== ING2, Inhibitor of growth protein 2 in Homo sapiens ==

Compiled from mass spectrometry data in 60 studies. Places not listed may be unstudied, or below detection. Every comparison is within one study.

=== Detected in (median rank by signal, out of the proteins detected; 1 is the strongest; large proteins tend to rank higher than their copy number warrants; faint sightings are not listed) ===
MAST109 cells	#3100 of 8700 (1 study)
Mast97 cells	#3800 of 8700 (1 study)
KCNR cells	#3900 of 8700 (1 study)
KBM-7 cells	#4000 of 7500 (1 study)
colon organoids	#3900 of 6800 (1 study)
A549 cells (Homo sapiens with Influenza A virus)	#4400 of 8600 (1 study)
trophectoderm-like cells	#4500 of 8600 (1 study)
HaCaT cells	#3900 of 6600 (1 study)
A2780 cells	#4200 of 7300 (1 study)
renal proximal tubular epithelial cells (Homo sapiens with BK polyomavirus)	#4300 of 7500 (1 study)
T-ALL cells	#4300 of 7500 (1 study)
HEK293 cells	#4600 of 8000 (2 studies, 4300 to 4800)
renal proximal tubular epithelial cells	#4400 of 7500 (1 study)
urothelial cells (Homo sapiens with BK polyomavirus)	#4400 of 7500 (1 study)
SH-SY5Y cells	#4900 of 9000 (2 studies, 3400 to 6300)
HaCaT cells (Homo sapiens with Human alphaherpesvirus 1)	#4200 of 6600 (1 study)
HT-1080 cells	#4900 of 8900 (1 study)
iPSC-derived cardiomyocytes	#5500 of 11000 (1 study)
GAMG cells	#4300 of 6600 (1 study)
U2OS cells	#4700 of 7800 (2 studies, 4500 to 4900)
urothelial cells	#4600 of 7500 (1 study)
MCF7 cells	#4800 of 8000 (2 studies, 3800 to 5700)
HEK293T cells	#4700 of 7800 (6 studies, 3500 to 5800)
induced pluripotent stem cells	#4800 of 7900 (4 studies, 4400 to 6600)
N/TERT-1 keratinocytes	#4500 of 6900 (1 study)
HMC3 cells	#4800 of 8100 (2 studies, 4300 to 5300)
HAP1 cells	#4900 of 8200 (2 studies, 3500 to 6300)
A549 cells	#5100 of 8700 (2 studies, 3700 to 6600)
RKO cells	#4600 of 7000 (1 study)
HMy2.C1R cells	#5000 of 7700 (1 study)
K562 cells	#5000 of 7700 (3 studies, 4200 to 5300)
LM2 cells	#4900 of 7400 (1 study)
embryonic stem cells	#4900 of 7200 (1 study)
PANC-1 cells	#5400 of 8200 (2 studies, 5100 to 5800)
BT-20 cells	#5500 of 8100 (1 study)
lymphoma cell lines	#5900 of 9100 (1 study)
embryoid bodies	#6500 of 9500 (1 study)
LS180 cells	#7600 of 11000 (1 study)

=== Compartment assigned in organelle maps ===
high-density nucleosol, including ribosome	HCC827 cells, MCF7 cells, U251 cells
nucleus	NCI-H2009 cells, HEK293 cells

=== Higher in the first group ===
EBV infection (2 days) vs uninfected [primary B cells isolated from human peripheral blood and cultured]: 1.8x (n=3)
EBV infection (4 days) vs uninfected [primary B cells isolated from human peripheral blood and cultured]: 4.9x (n=3)
EBV infection (7 days) vs uninfected [primary B cells isolated from human peripheral blood and cultured]: 5x (n=3)
EBV infection (14 days) vs uninfected [primary B cells isolated from human peripheral blood and cultured]: 4.5x (n=3)
EBV infection (28 days) vs uninfected [primary B cells isolated from human peripheral blood and cultured]: 2.9x (n=3)
embryoid bodies vs iPSCs [embryoid bodies differentiated from human hi12 iPSCs vs human hi12 induced pluripotent stem cells]: 1.5x (n=3)
500 nM brequinar (7 days) vs DMSO [human PaTu-8902 pancreatic cancer cells]: 1.6x (n=3)

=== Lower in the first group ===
MG132 vs DMSO in complete medium [human HEK293T cells]: 1.5x (n=4)
serum starvation (0.01% FBS, 1 day) vs complete medium [proliferative early-passage human IMR90 lung fibroblasts]: quantified only in untreated (n=3)
iPSC 201B7 vs parental dermal fibroblasts [human induced pluripotent stem cells 201B7 vs human dermal fibroblasts HDF1388 in culture]: 1.8x (n=3)
day 60 vs day 5 of maturation, wild type [human iPSC-derived cardiomyocytes]: 3.7x (n=3)
iPSC-derived endothelial cells (day 21) vs undifferentiated iPSCs [human iPSC-derived endothelial cells vs human induced pluripotent stem cells]: 16x (n=3)
day 7 of neuronal differentiation vs undifferentiated iPSCs [human KOLF2.1J iPSCs differentiated into neurons in culture]: 18x (n=5)
day 14 of neuronal differentiation vs undifferentiated iPSCs [human KOLF2.1J iPSCs differentiated into neurons in culture]: 11x (n=5)
day 21 of neuronal differentiation vs undifferentiated iPSCs [human KOLF2.1J iPSCs differentiated into neurons in culture]: 10x (n=5)
day 28 of neuronal differentiation vs undifferentiated iPSCs [human KOLF2.1J iPSCs differentiated into neurons in culture]: quantified only in day 0 (n=5)
imatinib-resistant ImR vs parental K562, both drug-free [human K562 chronic myeloid leukemia cells and their imatinib-resistant derivative ImR]: 1.4x (n=4)
long-term estrogen-deprived (LTED) vs parental, both serum-starved and unstimulated [human MCF7 breast cancer cells]: 2.4x (n=3)
long-term estrogen-deprived (LTED) cells in their own estrogen-free medium vs parental cells in normal medium [human MCF7 breast cancer cells]: 2.5x (n=3)
long-term estrogen deprivation vs parental regular medium [human MCF7 breast cancer cells]: 2.4x (n=3)
radioresistant vs parental (radiosensitive) [human MDA-MB-231 triple-negative breast cancer cells]: 2x (n=3)
5 uM brequinar (24 h) vs DMSO [human PaTu-8988T pancreatic cancer cells]: 1.9x (n=3)

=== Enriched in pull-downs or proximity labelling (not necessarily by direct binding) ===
Halo-SAP25 del21-40 pull-down vs Halo alone [Halo-tag affinity purifications from transiently transfected human 293T cells]: quantified only in SAP25 del21-40 (n=3)
Rb IP vs IgG IP, in abemaciclib-treated cells [nuclear anti-Rb immunoprecipitates from human MCF7 cells vs nuclear anti-IgG immunoprecipitates from human MCF7 cells]: quantified only in Rb IP (n=3)
CXXC1 pull-down vs IgG control [anti-IgG, anti-CXXC1 and anti-SETD1 immunoprecipitations from human multiple myeloma cells]: quantified only in CXXC1 IP (n=4)
Flag-Tet2CD pull-down vs empty vector pull-down [anti-FLAG pull-downs from human SW480 colon cancer cells]: quantified only in SW480 Tet2CD (n=3, technical repeats)

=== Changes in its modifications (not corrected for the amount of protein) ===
S160 phosphorylation (Q9H160): vvDD-IL2 vaccinia virus infection vs mock [human PANC-1 pancreatic carcinoma cells]: 1.4x higher (n=4)